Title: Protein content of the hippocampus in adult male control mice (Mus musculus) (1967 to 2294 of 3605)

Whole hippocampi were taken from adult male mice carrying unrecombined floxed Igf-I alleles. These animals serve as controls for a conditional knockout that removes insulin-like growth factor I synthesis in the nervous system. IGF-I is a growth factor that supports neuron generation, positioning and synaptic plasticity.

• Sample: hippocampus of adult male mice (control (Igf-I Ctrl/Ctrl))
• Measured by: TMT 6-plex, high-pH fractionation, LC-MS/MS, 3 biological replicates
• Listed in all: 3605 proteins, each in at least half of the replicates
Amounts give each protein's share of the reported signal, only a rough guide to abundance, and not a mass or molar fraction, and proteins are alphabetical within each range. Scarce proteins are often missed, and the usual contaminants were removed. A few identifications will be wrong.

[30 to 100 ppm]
{"Gene": "Aacs", "Name": "Acetoacetyl-CoA synthetase"}
{"Gene": "Abcb7", "Name": "Iron-sulfur clusters transporter ABCB7, mitochondrial"}
{"Gene": "Abcb8", "Name": "Mitochondrial potassium channel ATP-binding subunit"}
{"Gene": "Abhd10", "Name": "Palmitoyl-protein thioesterase ABHD10, mitochondrial"}
{"Gene": "Abhd14b", "Name": "Putative protein-lysine deacylase ABHD14B"}
{"Gene": "Abraxas2", "Name": "BRISC complex subunit Abraxas 2"}
{"Gene": "Acaa1a/Acaa1b", "Name": "3-ketoacyl-CoA thiolase A, peroxisomal"}
{"Gene": "Acap2", "Name": "Arf-GAP with coiled-coil, ANK repeat and PH domain-containing protein 2"}
{"Gene": "Ache", "Name": "Acetylcholinesterase"}
{"Gene": "Acin1", "Name": "Apoptotic chromatin condensation inducer in the nucleus"}
{"Gene": "Actl6b", "Name": "Actin-like protein 6B"}
{"Gene": "Actr10", "Name": "Actin-related protein 10"}
{"Gene": "Adi1", "Name": "Acireductone dioxygenase"}
{"Gene": "Ado", "Name": "2-aminoethanethiol dioxygenase"}
{"Gene": "Adrm1", "Name": "Proteasomal ubiquitin receptor ADRM1"}
{"Gene": "Adss1", "Name": "Adenylosuccinate synthetase isozyme 1"}
{"Gene": "Agpat3", "Name": "1-acyl-sn-glycerol-3-phosphate acyltransferase gamma"}
{"Gene": "Agrn", "Name": "Agrin"}
{"Gene": "Aimp1", "Name": "Aminoacyl tRNA synthase complex-interacting multifunctional protein 1"}
{"Gene": "Ajm1", "Name": "Apical junction component 1 homolog"}
{"Gene": "Alad", "Name": "Delta-aminolevulinic acid dehydratase"}
{"Gene": "Aldh1b1", "Name": "Aldehyde dehydrogenase X, mitochondrial"}
{"Gene": "Als2", "Name": "Alsin"}
{"Gene": "Ap3s2", "Name": "AP-3 complex subunit sigma-2"}
{"Gene": "Apmap", "Name": "Adipocyte plasma membrane-associated protein"}
{"Gene": "Arfgef3", "Name": "Brefeldin A-inhibited guanine nucleotide-exchange protein 3"}
{"Gene": "Arfip1", "Name": "Arfaptin-1"}
{"Gene": "Arglu1", "Name": "Arginine and glutamate-rich protein 1"}
{"Gene": "Arhgap26", "Name": "Rho GTPase-activating protein 26"}
{"Gene": "Arl6ip5", "Name": "PRA1 family protein 3"}
{"Gene": "Armc10", "Name": "Armadillo repeat-containing protein 10"}
{"Gene": "Arsb", "Name": "Arylsulfatase B"}
{"Gene": "Asap1", "Name": "Arf-GAP with SH3 domain, ANK repeat and PH domain-containing protein 1"}
{"Gene": "Atad1", "Name": "Outer mitochondrial transmembrane helix translocase"}
{"Gene": "Atl3", "Name": "Atlastin-3"}
{"Gene": "Atp6v0c", "Name": "V-type proton ATPase 16 kDa proteolipid subunit c"}
{"Gene": "Atpaf1", "Name": "ATP synthase mitochondrial F1 complex assembly factor 1"}
{"Gene": "Atxn2l", "Name": "Ataxin-2-like protein"}
{"Gene": "Bag5", "Name": "BAG family molecular chaperone regulator 5"}
{"Gene": "Bcl11b", "Name": "B-cell lymphoma/leukemia 11B"}
{"Gene": "Bcl2l1", "Name": "Bcl-2-like protein 1"}
{"Gene": "Bcs1l", "Name": "Mitochondrial chaperone BCS1"}
{"Gene": "Ca4", "Name": "Carbonic anhydrase 4"}
{"Gene": "Cacna1b", "Name": "Voltage-dependent N-type calcium channel subunit alpha-1B"}
{"Gene": "Camkk1", "Name": "Calcium/calmodulin-dependent protein kinase kinase 1"}
{"Gene": "Camkk2", "Name": "Calcium/calmodulin-dependent protein kinase kinase 2"}
{"Gene": "Camsap3", "Name": "Calmodulin-regulated spectrin-associated protein 3"}
{"Gene": "Capns1", "Name": "Calpain small subunit 1"}
{"Gene": "Ccdc127", "Name": "Coiled-coil domain-containing protein 127"}
{"Gene": "Ccdc6", "Name": "Coiled-coil domain-containing protein 6"}
{"Gene": "Cdh11", "Name": "Cadherin-11"}
{"Gene": "Celf1", "Name": "CUGBP Elav-like family member 1"}
{"Gene": "Ces1c", "Name": "Carboxylesterase 1C"}
{"Gene": "Cetn2", "Name": "Centrin-2"}
{"Gene": "Chid1", "Name": "Chitinase domain-containing protein 1"}
{"Gene": "Chl1", "Name": "Neural cell adhesion molecule L1-like protein"}
{"Gene": "Chmp1a", "Name": "Charged multivesicular body protein 1a"}
{"Gene": "Chmp7", "Name": "Charged multivesicular body protein 7"}
{"Gene": "Cit", "Name": "Citron Rho-interacting kinase"}
{"Gene": "Ckap4", "Name": "Cytoskeleton-associated protein 4"}
{"Gene": "Clint1", "Name": "Clathrin interactor 1"}
{"Gene": "Cnn3", "Name": "Calponin-3"}
{"Gene": "Col6a2", "Name": "Collagen alpha-2(VI) chain"}
{"Gene": "Coq5", "Name": "2-methoxy-6-polyprenyl-1,4-benzoquinol methylase, mitochondrial"}
{"Gene": "Coro7", "Name": "Coronin-7"}
{"Gene": "Cpne4", "Name": "Copine-4"}
{"Gene": "Cpne5", "Name": "Copine-5"}
{"Gene": "Crtc1", "Name": "CREB-regulated transcription coactivator 1"}
{"Gene": "Cryzl1", "Name": "Quinone oxidoreductase-like protein 1"}
{"Gene": "Csad", "Name": "Cysteine sulfinic acid decarboxylase"}
{"Gene": "Csnk2a2", "Name": "Casein kinase II subunit alpha'"}
{"Gene": "Cspg4", "Name": "Chondroitin sulfate proteoglycan 4"}
{"Gene": "Ctps1", "Name": "CTP synthase 1"}
{"Gene": "Dab2ip", "Name": "Disabled homolog 2-interacting protein"}
{"Gene": "Dagla", "Name": "Diacylglycerol lipase-alpha"}
{"Gene": "Dcps", "Name": "m7GpppX diphosphatase"}
{"Gene": "Ddc", "Name": "Aromatic-L-amino-acid decarboxylase"}
{"Gene": "Ddx17", "Name": "Probable ATP-dependent RNA helicase DDX17"}
{"Gene": "Ddx42", "Name": "ATP-dependent RNA helicase DDX42"}
{"Gene": "Dgkz", "Name": "Diacylglycerol kinase zeta"}
{"Gene": "Dhrs1", "Name": "Dehydrogenase/reductase SDR family member 1"}
{"Gene": "Dmd", "Name": "Dystrophin"}
{"Gene": "Dock9", "Name": "Dedicator of cytokinesis protein 9"}
{"Gene": "Dst", "Name": "Dystonin"}
{"Gene": "Dtna", "Name": "Dystrobrevin alpha"}
{"Gene": "Eftud2", "Name": "116 kDa U5 small nuclear ribonucleoprotein component"}
{"Gene": "Eif2s2", "Name": "Eukaryotic translation initiation factor 2 subunit 2"}
{"Gene": "Eif3m", "Name": "Eukaryotic translation initiation factor 3 subunit M"}
{"Gene": "Eif4a3", "Name": "Eukaryotic initiation factor 4A-III"}
{"Gene": "Eif4g1", "Name": "Eukaryotic translation initiation factor 4 gamma 1"}
{"Gene": "Eipr1", "Name": "EARP and GARP complex-interacting protein 1"}
{"Gene": "Eloc", "Name": "Elongin-C"}
{"Gene": "Enoph1", "Name": "Enolase-phosphatase E1"}
{"Gene": "Ephx2", "Name": "Bifunctional epoxide hydrolase 2"}
{"Gene": "Eri3", "Name": "ERI1 exoribonuclease 3"}
{"Gene": "Esyt2", "Name": "Extended synaptotagmin-2"}
{"Gene": "Ewsr1", "Name": "RNA-binding protein EWS"}
{"Gene": "Exoc1", "Name": "Exocyst complex component 1"}
{"Gene": "Exoc2", "Name": "Exocyst complex component 2"}
{"Gene": "Exoc5", "Name": "Exocyst complex component 5"}
{"Gene": "Extl2", "Name": "Exostosin-like 2"}
{"Gene": "Fabp7", "Name": "Fatty acid-binding protein, brain"}
{"Gene": "Fam120b", "Name": "Constitutive coactivator of peroxisome proliferator-activated receptor gamma"}
{"Gene": "Fam169a", "Name": "Soluble lamin-associated protein of 75 kDa"}
{"Gene": "Fga", "Name": "Fibrinogen alpha chain"}
{"Gene": "Fgf1", "Name": "Fibroblast growth factor 1"}
{"Gene": "Fgg", "Name": "Fibrinogen gamma chain"}
{"Gene": "Fry", "Name": "Protein furry homolog"}
{"Gene": "Gabarapl1/Gabarap", "Name": "Gamma-aminobutyric acid receptor-associated protein-like 1"}
{"Gene": "Gale", "Name": "UDP-glucose 4-epimerase"}
{"Gene": "Galk1", "Name": "Galactokinase"}
{"Gene": "Gatd1", "Name": "Glutamine amidotransferase-like class 1 domain-containing protein 1"}
{"Gene": "Gclc", "Name": "Glutamate--cysteine ligase catalytic subunit"}
{"Gene": "Gdpgp1", "Name": "GDP-D-glucose phosphorylase 1"}
{"Gene": "Get4", "Name": "Golgi to ER traffic protein 4 homolog"}
{"Gene": "Gfm1", "Name": "Elongation factor G, mitochondrial"}
{"Gene": "Gga3", "Name": "ADP-ribosylation factor-binding protein GGA3"}
{"Gene": "Gid8", "Name": "Glucose-induced degradation protein 8 homolog"}
{"Gene": "Gldc", "Name": "Glycine dehydrogenase (decarboxylating), mitochondrial"}
{"Gene": "Gnpda1", "Name": "Glucosamine-6-phosphate deaminase 1"}
{"Gene": "Gpc4", "Name": "Glypican-4"}
{"Gene": "Gpx1", "Name": "Glutathione peroxidase 1"}
{"Gene": "H1-5", "Name": "Histone H1.5"}
{"Gene": "Hacd2", "Name": "Very-long-chain (3R)-3-hydroxyacyl-CoA dehydratase 2"}
{"Gene": "Hcfc1", "Name": "Host cell factor 1"}
{"Gene": "Hdac11", "Name": "Histone deacetylase 11"}
{"Gene": "Hdlbp", "Name": "Vigilin"}
{"Gene": "Hid1", "Name": "Protein HID1"}
{"Gene": "Hip1", "Name": "Huntingtin-interacting protein 1"}
{"Gene": "Hook3", "Name": "Protein Hook homolog 3"}
{"Gene": "Hpx", "Name": "Hemopexin"}
{"Gene": "Hsd17b8", "Name": "(3R)-3-hydroxyacyl-CoA dehydrogenase"}
{"Gene": "Hsdl1", "Name": "Inactive hydroxysteroid dehydrogenase-like protein 1"}
{"Gene": "Hsdl2", "Name": "Hydroxysteroid dehydrogenase-like protein 2"}
{"Gene": "Hspa12b", "Name": "Heat shock 70 kDa protein 12B"}
{"Gene": "Htatsf1", "Name": "17S U2 SnRNP complex component HTATSF1"}
{"Gene": "Ica1", "Name": "Islet cell autoantigen 1"}
{"Gene": "Igf2r", "Name": "Cation-independent mannose-6-phosphate receptor"}
{"Gene": "Il22ra1", "Name": "Interleukin-22 receptor subunit alpha-1"}
{"Gene": "Irgq", "Name": "Immunity-related GTPase family Q protein"}
{"Gene": "Isyna1", "Name": "Inositol-3-phosphate synthase 1"}
{"Gene": "Jpt1", "Name": "Jupiter microtubule associated homolog 1"}
{"Gene": "Kctd4", "Name": "BTB/POZ domain-containing protein KCTD4"}
{"Gene": "Kiaa1549", "Name": "UPF0606 protein KIAA1549"}
{"Gene": "Kyat3", "Name": "Kynurenine--oxoglutarate transaminase 3"}
{"Gene": "Lactb2", "Name": "Endoribonuclease LACTB2"}
{"Gene": "Lama2", "Name": "Laminin subunit alpha-2"}
{"Gene": "Lingo1", "Name": "Leucine-rich repeat and immunoglobulin-like domain-containing nogo receptor-interacting protein 1"}
{"Gene": "Lypla1", "Name": "Acyl-protein thioesterase 1"}
{"Gene": "Macrod1", "Name": "ADP-ribose glycohydrolase MACROD1"}
{"Gene": "Macroh2a2", "Name": "Core histone macro-H2A.2"}
{"Gene": "Map4k3", "Name": "Mitogen-activated protein kinase kinase kinase kinase 3"}
{"Gene": "Mark2", "Name": "Serine/threonine-protein kinase MARK2"}
{"Gene": "Mark4", "Name": "MAP/microtubule affinity-regulating kinase 4"}
{"Gene": "Mars1", "Name": "Methionine--tRNA ligase, cytoplasmic"}
{"Gene": "Mblac2", "Name": "Acyl-coenzyme A thioesterase MBLAC2"}
{"Gene": "Mccc1", "Name": "Methylcrotonoyl-CoA carboxylase subunit alpha, mitochondrial"}
{"Gene": "Me2", "Name": "NAD-dependent malic enzyme, mitochondrial"}
{"Gene": "Metap1", "Name": "Methionine aminopeptidase 1"}
{"Gene": "Metap2", "Name": "Methionine aminopeptidase 2"}
{"Gene": "Mfsd6", "Name": "Major facilitator superfamily domain-containing protein 6"}
{"Gene": "Mical3", "Name": "[F-actin]-monooxygenase MICAL3"}
{"Gene": "Micu1", "Name": "Calcium uptake protein 1, mitochondrial"}
{"Gene": "Micu3", "Name": "Calcium uptake protein 3, mitochondrial"}
{"Gene": "Mras", "Name": "Ras-related protein M-Ras"}
{"Gene": "Mrpl37", "Name": "Large ribosomal subunit protein mL37"}
{"Gene": "Mrpl53", "Name": "Large ribosomal subunit protein mL53"}
{"Gene": "Msrb2", "Name": "Methionine-R-sulfoxide reductase B2, mitochondrial"}
{"Gene": "Mtmr1", "Name": "Phosphatidylinositol-3-phosphate phosphatase MTMR1"}
{"Gene": "Myef2", "Name": "Myelin expression factor 2"}
{"Gene": "Myl12b", "Name": "Myosin regulatory light chain 12B"}
{"Gene": "Mylk", "Name": "Myosin light chain kinase, smooth muscle"}
{"Gene": "Naa35", "Name": "N-alpha-acetyltransferase 35, NatC auxiliary subunit"}
{"Gene": "Nadk2", "Name": "NAD kinase 2, mitochondrial"}
{"Gene": "Nagk", "Name": "N-acetyl-D-glucosamine kinase"}
{"Gene": "Ndel1", "Name": "Nuclear distribution protein nudE-like 1"}
{"Gene": "Nfu1", "Name": "NFU1 iron-sulfur cluster scaffold homolog, mitochondrial"}
{"Gene": "Nid1", "Name": "Nidogen-1"}
{"Gene": "Nrbp2", "Name": "Nuclear receptor-binding protein 2"}
{"Gene": "Nucks1", "Name": "Nuclear ubiquitous casein and cyclin-dependent kinase substrate 1"}
{"Gene": "Nup205", "Name": "Nucleoporin 205"}
{"Gene": "Nup98", "Name": "Nuclear pore complex protein Nup98-Nup96"}
{"Gene": "Ocrl", "Name": "Inositol polyphosphate 5-phosphatase OCRL"}
{"Gene": "Osbpl2", "Name": "Oxysterol-binding protein-related protein 2"}
{"Gene": "Oxsr1", "Name": "Serine/threonine-protein kinase OSR1"}
{"Gene": "Pa2g4", "Name": "Proliferation-associated protein 2G4"}
{"Gene": "Pakap", "Name": "PALM2-AKAP2 fusion protein"}
{"Gene": "Pam", "Name": "Peptidyl-glycine alpha-amidating monooxygenase"}
{"Gene": "Pdcd6", "Name": "Programmed cell death protein 6"}
{"Gene": "Pdp1", "Name": "[Pyruvate dehydrogenase [acetyl-transferring]]-phosphatase 1, mitochondrial"}
{"Gene": "Pdxdc1", "Name": "Pyridoxal-dependent decarboxylase domain-containing protein 1"}
{"Gene": "Pdzd8", "Name": "PDZ domain-containing protein 8"}
{"Gene": "Pef1", "Name": "Peflin"}
{"Gene": "Pfas", "Name": "Phosphoribosylformylglycinamidine synthase"}
{"Gene": "Pfdn2", "Name": "Prefoldin subunit 2"}
{"Gene": "Pid1", "Name": "PTB-containing, cubilin and LRP1-interacting protein"}
{"Gene": "Pitrm1", "Name": "Presequence protease, mitochondrial"}
{"Gene": "Plcd1", "Name": "1-phosphatidylinositol 4,5-bisphosphate phosphodiesterase delta-1"}
{"Gene": "Plcl1", "Name": "Inactive phospholipase C-like protein 1"}
{"Gene": "Plppr4", "Name": "Phospholipid phosphatase-related protein type 4"}
{"Gene": "Pnma8b", "Name": "PNMA family member 8B"}
{"Gene": "Pnp", "Name": "Purine nucleoside phosphorylase"}
{"Gene": "Ppp1cc", "Name": "Serine/threonine-protein phosphatase PP1-gamma catalytic subunit"}
{"Gene": "Prkar1b", "Name": "cAMP-dependent protein kinase type I-beta regulatory subunit"}
{"Gene": "Prpf19", "Name": "Pre-mRNA-processing factor 19"}
{"Gene": "Prpf8", "Name": "Pre-mRNA-processing-splicing factor 8"}
{"Gene": "Ptgr2", "Name": "Prostaglandin reductase 2"}
{"Gene": "Ptn", "Name": "Pleiotrophin"}
{"Gene": "Ptprn", "Name": "Receptor-type tyrosine-protein phosphatase-like N"}
{"Gene": "Puf60", "Name": "Poly(U)-binding-splicing factor PUF60"}
{"Gene": "Pycr2/Pycr1", "Name": "Pyrroline-5-carboxylate reductase 2"}
{"Gene": "Q91V76", "Name": "Ester hydrolase C11orf54 homolog"}
{"Gene": "Rab11fip5", "Name": "Rab11 family-interacting protein 5"}
{"Gene": "Rab24", "Name": "Ras-related protein Rab-24"}
{"Gene": "Rab39b", "Name": "Ras-related protein Rab-39B"}
{"Gene": "Rasa1", "Name": "Ras GTPase-activating protein 1"}
{"Gene": "Rbm8a", "Name": "RNA-binding protein 8A"}
{"Gene": "Rexo2", "Name": "Oligoribonuclease, mitochondrial"}
{"Gene": "Rgs10", "Name": "Regulator of G-protein signaling 10"}
{"Gene": "Rims1", "Name": "Regulating synaptic membrane exocytosis 1"}
{"Gene": "Rnf123", "Name": "E3 ubiquitin-protein ligase RNF123"}
{"Gene": "Rnf14", "Name": "E3 ubiquitin-protein ligase RNF14"}
{"Gene": "Rpl14", "Name": "Large ribosomal subunit protein eL14"}
{"Gene": "Rpl22", "Name": "Large ribosomal subunit protein eL22"}
{"Gene": "Rpl23", "Name": "Large ribosomal subunit protein uL14"}
{"Gene": "Rpl34", "Name": "Large ribosomal subunit protein eL34"}
{"Gene": "Rpn2", "Name": "Dolichyl-diphosphooligosaccharide--protein glycosyltransferase subunit 2"}
{"Gene": "Rragc/Rragd", "Name": "Ras-related GTP-binding protein C"}
{"Gene": "S100a6", "Name": "Protein S100-A6"}
{"Gene": "S100b", "Name": "Protein S100-B"}
{"Gene": "Safb", "Name": "Scaffold attachment factor B1"}
{"Gene": "Scfd1", "Name": "Sec1 family domain-containing protein 1"}
{"Gene": "Scg3", "Name": "Secretogranin-3"}
{"Gene": "Sec13", "Name": "Protein SEC13 homolog"}
{"Gene": "Sec14l1", "Name": "SEC14-like protein 1"}
{"Gene": "Sec14l2", "Name": "SEC14-like protein 2"}
{"Gene": "Sez6l", "Name": "Seizure 6-like protein"}
{"Gene": "Sf3b3", "Name": "Splicing factor 3B subunit 3"}
{"Gene": "Sh3bgrl", "Name": "Adapter Sh3bgrl"}
{"Gene": "Sh3kbp1", "Name": "SH3 domain-containing kinase-binding protein 1"}
{"Gene": "Slc14a1", "Name": "Urea transporter 1"}
{"Gene": "Slc27a1", "Name": "Long-chain fatty acid transport protein 1"}
{"Gene": "Slc39a10", "Name": "Zinc transporter ZIP10"}
{"Gene": "Slc44a1", "Name": "Choline transporter-like protein 1"}
{"Gene": "Slc44a2", "Name": "Choline transporter-like protein 2"}
{"Gene": "Slc4a3", "Name": "Anion exchange protein 3"}
{"Gene": "Slc7a5", "Name": "Large neutral amino acids transporter small subunit 1"}
{"Gene": "Slmap", "Name": "Sarcolemmal membrane-associated protein"}
{"Gene": "Smu1", "Name": "WD40 repeat-containing protein SMU1"}
{"Gene": "Snrnp70", "Name": "U1 small nuclear ribonucleoprotein 70 kDa"}
{"Gene": "Snx2", "Name": "Sorting nexin-2"}
{"Gene": "Snx4", "Name": "Sorting nexin-4"}
{"Gene": "Spryd4", "Name": "SPRY domain-containing protein 4"}
{"Gene": "Src", "Name": "Proto-oncogene tyrosine-protein kinase Src"}
{"Gene": "Srp68", "Name": "Signal recognition particle subunit SRP68"}
{"Gene": "Srpk2", "Name": "SRSF protein kinase 2"}
{"Gene": "Stim2", "Name": "Stromal interaction molecule 2"}
{"Gene": "Stk24/Stk26", "Name": "Serine/threonine-protein kinase 24"}
{"Gene": "Stmn3", "Name": "Stathmin-3"}
{"Gene": "Stx8", "Name": "Syntaxin-8"}
{"Gene": "Stxbp3", "Name": "Syntaxin-binding protein 3"}
{"Gene": "Sv2c", "Name": "Synaptic vesicle glycoprotein 2C"}
{"Gene": "Synj2bp", "Name": "Synaptojanin-2-binding protein"}
{"Gene": "Tagln2", "Name": "Transgelin-2"}
{"Gene": "Tbcc", "Name": "Tubulin-specific chaperone C"}
{"Gene": "Them6", "Name": "Protein THEM6"}
{"Gene": "Tiprl", "Name": "TIP41-like protein"}
{"Gene": "Tmem132b", "Name": "Transmembrane protein 132B"}
{"Gene": "Tmem35a", "Name": "Novel acetylcholine receptor chaperone"}
{"Gene": "Tmx1", "Name": "Thioredoxin-related transmembrane protein 1"}
{"Gene": "Tnpo3", "Name": "Transportin-3"}
{"Gene": "Trappc9", "Name": "Trafficking protein particle complex subunit 9"}
{"Gene": "Tsfm", "Name": "Elongation factor Ts, mitochondrial"}
{"Gene": "Tsg101", "Name": "Tumor susceptibility gene 101 protein"}
{"Gene": "Tubgcp3", "Name": "Gamma-tubulin complex component 3"}
{"Gene": "Twf1", "Name": "Twinfilin-1"}
{"Gene": "Txndc5", "Name": "Thioredoxin domain-containing protein 5"}
{"Gene": "Uba2", "Name": "SUMO-activating enzyme subunit 2"}
{"Gene": "Uba3", "Name": "NEDD8-activating enzyme E1 catalytic subunit"}
{"Gene": "Uba5", "Name": "Ubiquitin-like modifier-activating enzyme 5"}
{"Gene": "Ube2m", "Name": "NEDD8-conjugating enzyme Ubc12"}
{"Gene": "Ube2r2", "Name": "Ubiquitin-conjugating enzyme E2 R2"}
{"Gene": "Ufc1", "Name": "Ubiquitin-fold modifier-conjugating enzyme 1"}
{"Gene": "Ufd1", "Name": "Ubiquitin recognition factor in ER-associated degradation protein 1"}
{"Gene": "Uqcr10", "Name": "Cytochrome b-c1 complex subunit 9"}
{"Gene": "Usp24", "Name": "Ubiquitin carboxyl-terminal hydrolase 24"}
{"Gene": "Usp4", "Name": "Ubiquitin carboxyl-terminal hydrolase 4"}
{"Gene": "Vps33b", "Name": "Vacuolar protein sorting-associated protein 33B"}
{"Gene": "Wdr77", "Name": "Methylosome protein WDR77"}

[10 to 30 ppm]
{"Symbol": "Akap12", "Protein name": "A-kinase anchor protein 12"}
{"Symbol": "Apeh", "Protein name": "Acylamino-acid-releasing enzyme"}
{"Symbol": "Btbd17", "Protein name": "BTB/POZ domain-containing protein 17"}
{"Symbol": "Carhsp1", "Protein name": "Calcium-regulated heat stable protein 1"}
{"Symbol": "Cars1", "Protein name": "Cysteine--tRNA ligase, cytoplasmic"}
{"Symbol": "Ccar1", "Protein name": "Cell division cycle and apoptosis regulator protein 1"}
{"Symbol": "Cdk14", "Protein name": "Cyclin-dependent kinase 14"}
{"Symbol": "Chmp2a", "Protein name": "Charged multivesicular body protein 2a"}
{"Symbol": "Col6a3", "Protein name": "Collagen, type VI, alpha 3"}
{"Symbol": "Cyb5r1", "Protein name": "NADH-cytochrome b5 reductase 1"}
{"Symbol": "Dkk3", "Protein name": "Dickkopf-related protein 3"}
{"Symbol": "Eif1ax/Eif1a", "Protein name": "Eukaryotic translation initiation factor 1A, X-chromosomal"}
{"Symbol": "Eif2s3x/Eif2s3y", "Protein name": "Eukaryotic translation initiation factor 2 subunit 3, X-linked"}
{"Symbol": "Glrx5", "Protein name": "Glutaredoxin-related protein 5, mitochondrial"}
{"Symbol": "Gucy1a2", "Protein name": "Guanylate cyclase soluble subunit alpha-2"}
{"Symbol": "Kcnj10", "Protein name": "ATP-sensitive inward rectifier potassium channel 10"}
{"Symbol": "Kifbp", "Protein name": "KIF-binding protein"}
{"Symbol": "Mia3", "Protein name": "Transport and Golgi organization protein 1 homolog"}
{"Symbol": "Mtmr2", "Protein name": "Phosphatidylinositol-3,5-bisphosphate 3-phosphatase MTMR2"}
{"Symbol": "Nrdc", "Protein name": "Nardilysin"}
{"Symbol": "Pdyn", "Protein name": "Proenkephalin-B"}
{"Symbol": "Prkacb", "Protein name": "cAMP-dependent protein kinase catalytic subunit beta"}
{"Symbol": "Psme2", "Protein name": "Proteasome activator complex subunit 2"}
{"Symbol": "Psph", "Protein name": "Phosphoserine phosphatase"}
{"Symbol": "Ptrh2", "Protein name": "Peptidyl-tRNA hydrolase 2, mitochondrial"}
{"Symbol": "Rab8a", "Protein name": "Ras-related protein Rab-8A"}
{"Symbol": "Rab8b", "Protein name": "Ras-related protein Rab-8B"}
{"Symbol": "Rbfox3/Rbfox1/Rbfox2", "Protein name": "RNA binding protein fox-1 homolog 3"}
{"Symbol": "Sf1", "Protein name": "Splicing factor 1"}
{"Symbol": "Spart", "Protein name": "Spartin"}
{"Symbol": "Stub1", "Protein name": "E3 ubiquitin-protein ligase CHIP"}
{"Symbol": "Syt12", "Protein name": "Synaptotagmin-12"}
{"Symbol": "Tanc2", "Protein name": "Protein TANC2"}
{"Symbol": "Tgm2", "Protein name": "Protein-glutamine gamma-glutamyltransferase 2"}
{"Symbol": "Tinagl1", "Protein name": "Tubulointerstitial nephritis antigen-like"}
{"Symbol": "Tra2b", "Protein name": "Transformer-2 protein homolog beta"}
{"Symbol": "Trappc8", "Protein name": "Trafficking protein particle complex 8"}
{"Symbol": "Ttpal", "Protein name": "Alpha-tocopherol transfer protein-like"}
{"Symbol": "Uchl5", "Protein name": "Ubiquitin carboxyl-terminal hydrolase isozyme L5"}